Oryza sativa Os07g0435100 (26S proteasome regulatory particle non-ATPase subunit12)

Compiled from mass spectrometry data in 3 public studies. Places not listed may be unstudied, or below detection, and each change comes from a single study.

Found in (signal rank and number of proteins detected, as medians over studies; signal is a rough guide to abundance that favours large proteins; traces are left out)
• seed: rank 950 of 6000 (1 study)
• cultured cells: rank 730 of 1900 (1 study)
• leaf: rank 1600 of 7700 (2 studies, 1200 to 1900)

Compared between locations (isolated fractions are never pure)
• Oryza sativa | seed vs leaf | 1.5-fold higher (n=3)